## CHTF18, Chromosome transmission fidelity protein 18 homolog in Homo sapiens [Q8WVB6] (entries 1 to 213 of 427)

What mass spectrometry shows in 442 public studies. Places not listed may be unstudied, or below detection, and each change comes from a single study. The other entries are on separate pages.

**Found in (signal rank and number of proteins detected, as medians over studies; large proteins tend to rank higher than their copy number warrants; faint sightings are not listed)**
soleus muscle; rank 880 of 5800 (1 study)
blastocyst; rank 1100 of 5800 (1 study)
SK-MEL-239 cells; rank 1100 of 4700 (1 study)
prostate cancer cells; rank 1600 of 8400 (2 studies, 1200 to 2000)
LNCaP AI cells; rank 1500 of 6700 (1 study)
OE33 cells; rank 1400 of 5500 (1 study)
SK-BR-3 cells; rank 1400 of 5700 (2 studies, 1200 to 1700)
LM2 cells; rank 1700 of 7400 (1 study)
Huh1 cells; rank 1500 of 5900 (2 studies, 870 to 2200)
KYSE-270 cells; rank 1800 of 8300 (1 study)
92-1 cells; rank 1200 of 2900 (1 study)
SU.86.86 cells; rank 1900 of 7900 (1 study)
MDA-MB-231-LM2 cells; rank 1600 of 5600 (1 study)
lymphoma cell lines; rank 2100 of 9100 (1 study)
trophectoderm-like cells; rank 2100 of 8600 (1 study)
LS180 cells; rank 2400 of 11000 (1 study)
EBC-1 cells; rank 1900 of 7100 (1 study)
SCC13 cells; rank 1600 of 4400 (1 study)
CD8+ CAR-T cells; rank 2000 of 6400 (1 study)
renal proximal tubular epithelial cells (Homo sapiens with BK polyomavirus); rank 2200 of 7500 (1 study)
SK-MEL-28 cells; rank 2600 of 11000 (1 study)
HD-MB03 cells; rank 1700 of 4300 (2 studies, 970 to 2500)
renal proximal tubular epithelial cells; rank 2300 of 7500 (1 study)
1321N1 cells; rank 2800 of 11000 (1 study)
TEX cells; rank 2200 of 6800 (1 study)
SNU-C5 cells (Homo sapiens with Escherichia coli); rank 2600 of 9100 (1 study)
KG-1 cells; rank 2100 of 6000 (1 study)
cultured cancer cells; rank 2600 of 8300 (1 study)
HT-1080 cells; rank 2600 of 8500 (2 studies, 2400 to 2800)
DKFZ-BT40 cells; rank 2200 of 5600 (1 study)
CD34+ hematopoietic stem/progenitor cells; rank 2500 of 7000 (1 study)
induced pluripotent stem cells; rank 2600 of 7500 (16 studies, middle half 1800 to 4000)
MOLT-4 cells; rank 2200 of 5600 (2 studies, 2200 to 2300)
BT-20 cells; rank 2700 of 8100 (1 study)
SNU-C5 cells; rank 2700 of 8000 (1 study)
urothelial cells (Homo sapiens with BK polyomavirus); rank 2600 of 7500 (1 study)
SEM cells; rank 2800 of 8100 (1 study)
RKO cells; rank 2600 of 7000 (5 studies, 2500 to 4500)
BT-474 cells; rank 2400 of 6100 (3 studies, 2000 to 3600)
urothelial cells; rank 2700 of 7500 (1 study)
prostate tumor orthograft (Homo sapiens with Mus musculus); rank 1700 of 3000 (1 study)
naive pluripotent stem cells; rank 2000 of 4300 (1 study)
Merkel cell carcinoma xenograft tumor (Homo sapiens with Mus musculus); rank 3200 of 11000 (1 study)
SCC61 cells; rank 1800 of 3300 (1 study)
ML-2 cells; rank 2400 of 5800 (1 study)
NB1 cells; rank 2900 of 8300 (2 studies, 2700 to 3100)
COR-L24 cells; rank 2900 of 8500 (1 study)
SW480 and SW620 cells; rank 1900 of 3700 (1 study)
NCI-H660 cells; rank 3200 of 9500 (1 study)
D283 Med cells; rank 3200 of 9600 (1 study)
Jurkat cells; rank 2700 of 6500 (13 studies, middle half 2000 to 3500)
RC-K8 cells; rank 2900 of 7800 (1 study)
pancreatic cancer cells; rank 2600 of 6300 (3 studies, 1100 to 4200)
KG-1a cells; rank 2600 of 6000 (1 study)
HaCaT cells; rank 3100 of 8400 (3 studies, 2500 to 3800)
Mast97 cells; rank 3200 of 8700 (1 study)
foreskin fibroblasts; rank 3200 of 9000 (1 study)
HEL cells; rank 2500 of 5500 (1 study)
iPSC-derived cardiomyocyte differentiation culture; rank 2200 of 4400 (1 study)
HEK293A cells; rank 2200 of 4400 (1 study)
KBM-7 cells; rank 3000 of 7500 (1 study)
A375R cells; rank 2600 of 5600 (1 study)
iPS cells; rank 2100 of 3800 (4 studies, 1900 to 3100)
T2 cells; rank 2300 of 4700 (1 study)
DLD-1 cells; rank 3000 of 7800 (4 studies, 2200 to 5100)
hESC-derived organoids; rank 2900 of 7200 (1 study)
HCT116 cells; rank 2700 of 6000 (23 studies, middle half 2300 to 3100)
OVCAR-3 cells; rank 3200 of 8700 (2 studies, 2700 to 3800)
HT-29 cells; rank 3000 of 7500 (5 studies, 2200 to 3700)
glioblastoma cells; rank 3000 of 7200 (1 study)
neural stem cells; rank 3200 of 8400 (2 studies, 2600 to 3900)
MCF7 and T47D cells; rank 3100 of 7400 (1 study)
SUM159PT cells; rank 2800 of 6000 (4 studies, 2100 to 4600)
MAST109 cells; rank 3400 of 8700 (1 study)
RS4;11 cells; rank 2700 of 5800 (1 study)
Huh7 cells; rank 3200 of 7600 (7 studies, 1700 to 4600)
KM12 cells; rank 3000 of 6700 (1 study)
JSQ-3 cells; rank 2100 of 3300 (1 study)
A431 cells; rank 3300 of 8000 (2 studies, 2200 to 4400)
iPSC-derived cardiomyocytes; rank 3900 of 11000 (1 study)
A375 cells; rank 2900 of 6200 (10 studies, middle half 2700 to 3500)
SK-N-BE(2) cells; rank 3000 of 6600 (2 studies, 2500 to 3600)
C-28/I2 cells; rank 2300 of 3800 (1 study)
OVCAR-8 cells; rank 3100 of 6600 (1 study)
MelJuSo cells; rank 3100 of 6700 (1 study)
MCF-7 cells; rank 3300 of 7400 (13 studies, middle half 2400 to 3500)
SKM-1 cells; rank 3000 of 6000 (1 study)
cancer cell lines; rank 3200 of 6900 (2 studies, 2200 to 4200)
MOLM-13 cells; rank 3300 of 7600 (2 studies, 3100 to 3600)
CD4+ T cells; rank 3400 of 7700 (2 studies, 2900 to 3900)
mobilized peripheral blood CD34+ cells; rank 3500 of 8300 (1 study)
NALM-6 cells; rank 3500 of 8100 (1 study)
U2OS cells; rank 3100 of 6600 (13 studies, middle half 2500 to 3400)
cultured breast cell line; rank 3200 of 6900 (1 study)
SQ20B cells; rank 2200 of 3200 (1 study)
HEK293T cells; rank 3200 of 7000 (23 studies, middle half 2700 to 3900)
MD55A3 cells; rank 3400 of 7700 (1 study)
NCI-H1568 cells; rank 3300 of 7200 (1 study)
Flp-In T-REx 293 cells; rank 3600 of 8300 (1 study)
OCI-AML3 cells; rank 2600 of 4500 (2 studies, 1800 to 3500)
SK-OV-3 cells; rank 2400 of 3900 (1 study)
KCNR cells; rank 3700 of 8700 (1 study)
OCI-AML5 cells; rank 3000 of 5900 (1 study)
PSN1 cells; rank 3700 of 8900 (1 study)
SaOS-2 cells; rank 3300 of 7000 (1 study)
SCaBER cells; rank 2900 of 5400 (1 study)
MDA-MB-231 cells; rank 3200 of 6400 (9 studies, middle half 2700 to 3700)
Hs 578T cells; rank 3000 of 5500 (1 study)
A-498 cells; rank 3400 of 7400 (1 study)
A2780 cells; rank 3500 of 7600 (2 studies, 2700 to 4200)
H9 embryonic stem cells; rank 2700 of 4600 (1 study)
iPSC-derived cardiac cells; rank 3300 of 6800 (1 study)
RPMI-8226 cells; rank 3200 of 6200 (2 studies, 2900 to 3400)
SW1463 cells; rank 3700 of 8600 (1 study)
Panc-1 cells; rank 3700 of 8400 (3 studies, 2800 to 4300)
U-937 cells; rank 3200 of 6400 (3 studies, 3200 to 3700)
Panc 10.05 cells; rank 3000 of 5500 (1 study)
embryonic stem cells; rank 3500 of 7200 (5 studies, 2600 to 3500)
Ewing sarcoma cells; rank 3500 of 7300 (1 study)
LS174T cells; rank 3200 of 6000 (1 study)
H460 cells; rank 3300 of 6500 (1 study)
HUVEC-CS cells; rank 3200 of 5900 (1 study)
HL-60 cells; rank 3100 of 5700 (3 studies, 2700 to 3400)
AsPC-1 cells; rank 3400 of 6700 (1 study)
HMy2.C1R cells; rank 3600 of 7700 (1 study)
HEL92.1.7 cells; rank 3200 of 5800 (1 study)
ME-1 cells; rank 3200 of 5800 (1 study)
22Rv1 cells; rank 3000 of 5100 (6 studies, 2300 to 4100)
MM.1S cells; rank 3500 of 6900 (4 studies, 2700 to 4100)
jejunal enteroids; rank 3400 of 6700 (1 study)
PNT1A cells; rank 3000 of 5300 (1 study)
Kasumi-1 cells; rank 2700 of 4200 (3 studies, 1700 to 2900)
K562 cells; rank 3500 of 7100 (15 studies, middle half 3100 to 4200)
HMC3 cells; rank 3800 of 8100 (2 studies, 2900 to 4700)
OCI-Ly1 cells; rank 3800 of 7900 (1 study)
T cells; rank 2800 of 4400 (1 study)
A549 cells (Homo sapiens with Simian adenovirus Y25 with Severe acute respiratory syndrome coronavirus 2); rank 3400 of 6400 (1 study)
SKOV3-IP1 cells; rank 3400 of 6300 (1 study)
OPM-2 cells; rank 3900 of 8100 (1 study)
HAP1 cells; rank 3600 of 7100 (7 studies, 2200 to 5900)
THP-1 cells; rank 3400 of 6200 (6 studies, 3000 to 4000)
K029A cells; rank 3400 of 6300 (1 study)
SW480 cells; rank 3700 of 7400 (6 studies, 1600 to 5400)
HEK293 cells; rank 3700 of 7200 (23 studies, middle half 2800 to 4200)
MV4-11 cells; rank 3700 of 7000 (4 studies, 2900 to 4200)
skin fibroblasts; rank 2800 of 4100 (1 study)
JeKo-1 cells; rank 3300 of 5500 (1 study)
GAMG cells; rank 3800 of 7400 (1 study)
GP2d cells; rank 3500 of 6200 (1 study)
Calu-3 cells; rank 3800 of 7400 (1 study)
PL-21 cells; rank 3300 of 5700 (1 study)
LS1034 cells; rank 3900 of 7900 (1 study)
AC16 cells; rank 3600 of 6500 (2 studies, 3400 to 3700)
Burkitt lymphoma tumor; rank 3100 of 4900 (1 study)
Ramos cells; rank 3700 of 6700 (2 studies, 3400 to 3900)
Ishikawa cells; rank 3300 of 5400 (2 studies, 1800 to 4700)
EA.hy926 cells; rank 4000 of 7900 (2 studies, 3200 to 4800)
PLB-985 cells; rank 3400 of 5900 (1 study)
SD-1 cells; rank 3400 of 5700 (1 study)
U1 cells (Homo sapiens with Human immunodeficiency virus 1); rank 3600 of 6400 (1 study)
293T cells (Homo sapiens with Severe acute respiratory syndrome coronavirus 2); rank 4000 of 7600 (1 study)
colon cancer cells; rank 3600 of 6100 (1 study)
SK-MEL-147 cells; rank 4100 of 8000 (1 study)
293T cells; rank 4000 of 7600 (1 study)
SK-N-BE(2) cells (Homo sapiens with Human alphaherpesvirus 3); rank 3400 of 5600 (1 study)
OCI-AML2 cells; rank 3600 of 6100 (1 study)
AML cells; rank 3600 of 6000 (3 studies, 3100 to 3900)
colorectal tumor; rank 4600 of 10000 (1 study)
ERα-CALUX cells; rank 3200 of 4700 (1 study)
LP-1 cells; rank 4200 of 8100 (1 study)
JJN-3 cells; rank 4300 of 8400 (1 study)
UT-7 cells; rank 3600 of 5900 (1 study)
ovarian clear cell carcinoma cells; rank 3700 of 6100 (1 study)
Huh7 cells (Homo sapiens with Severe acute respiratory syndrome coronavirus 2); rank 4100 of 7600 (1 study)
LNCaP cells; rank 3900 of 6700 (3 studies, 2600 to 4600)
EOL-1 cells; rank 3600 of 5900 (1 study)
Calu-3 cells (Homo sapiens with Severe acute respiratory syndrome coronavirus 2); rank 4100 of 7400 (2 studies, 3800 to 4300)
T-REx-293 cells; rank 4500 of 8900 (1 study)
SIG-M5 cells; rank 3600 of 5800 (1 study)
SK-MEL-2 cells; rank 4300 of 8000 (1 study)
Caco-2 cells; rank 4000 of 7100 (2 studies, 3900 to 4100)
H441 cells; rank 4200 of 7700 (2 studies, 3900 to 4500)
Caco-2 cells (Homo sapiens with Severe acute respiratory syndrome coronavirus 2); rank 4100 of 7400 (1 study)
Ewing sarcoma xenograft tumors (Homo sapiens with Mus musculus); rank 3600 of 5600 (1 study)
OECM-1 cells; rank 3900 of 6700 (1 study)
TT cells; rank 4300 of 8100 (1 study)
LPS141 cells; rank 4400 of 8200 (1 study)
giant cell tumor of bone cells; rank 4000 of 7000 (1 study)
A549 cells; rank 4200 of 7500 (13 studies, middle half 3800 to 5100)
DKFZ-BT66 cells; rank 3700 of 5700 (1 study)
liver sinusoidal endothelial cells; rank 4000 of 6800 (1 study)
leukemic stem/progenitor cells; rank 4300 of 7800 (1 study)
SH-SY5Y cells; rank 4500 of 8600 (8 studies, middle half 4100 to 4800)
colon organoids; rank 4200 of 7500 (1 study)
vertebra bone marrow; rank 3600 of 5400 (1 study)
embryoid bodies; rank 4200 of 7200 (1 study)
glioma stem cells; rank 4600 of 8500 (2 studies, 4000 to 5200)
MIA PaCa-2 cells; rank 4600 of 8600 (1 study)
NCI-H2030 cells; rank 4400 of 7900 (1 study)
gastric cancer cell lines; rank 4300 of 7500 (1 study)
MDA-MB-468 cells; rank 4100 of 6700 (3 studies, 2300 to 4100)
HaCaT cells (Homo sapiens with Human alphaherpesvirus 1); rank 3800 of 5800 (1 study)
VL-17A cells; rank 3900 of 6100 (1 study)
NCI-H929 cells; rank 4700 of 8500 (1 study)
EGI-1 cells; rank 3900 of 5800 (1 study)
neural progenitor cells; rank 4400 of 7500 (2 studies)
1BR3-hTERT cells; rank 4400 of 7400 (1 study)
THP-1 macrophages (Homo sapiens with Vaccinia virus); rank 4300 of 7200 (1 study)
mesenchymal stem cells; rank 4400 of 7500 (1 study)
A549 cells (Homo sapiens with Influenza A virus); rank 4800 of 8800 (2 studies, 4100 to 5500)
PC-3 cells; rank 4500 of 7600 (3 studies, 4200 to 5500)
HFFF-TERT fibroblasts (Homo sapiens with human cytomegalovirus); rank 3900 of 5800 (1 study)
NCI-H292 cells; rank 4000 of 6000 (1 study)